## rpl2801 Large ribosomal subunit protein uL15B in Schizosaccharomyces pombe [P57728]

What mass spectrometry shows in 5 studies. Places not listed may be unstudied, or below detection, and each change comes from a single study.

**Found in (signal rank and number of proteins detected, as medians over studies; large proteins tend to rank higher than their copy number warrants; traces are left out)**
cultured cells: no. 410 of 2400 (3 studies, 200 to 580)

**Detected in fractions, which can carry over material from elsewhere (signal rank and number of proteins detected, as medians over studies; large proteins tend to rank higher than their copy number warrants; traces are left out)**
cultured cells, culture medium: no. 220 of 2800 (1 study)

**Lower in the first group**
Schizosaccharomyces pombe whole-cell lysates; phosphate-free medium for 4 h vs before starvation: 1.6-fold
Schizosaccharomyces pombe whole-cell lysates; phosphate-free medium for 8 h vs before starvation: 2.8-fold
Schizosaccharomyces pombe whole-cell lysates; phosphate-free medium for 12 h vs before starvation: 3.2-fold
Schizosaccharomyces pombe whole-cell lysates; phosphate-free medium for 24 h vs before starvation: 3.3-fold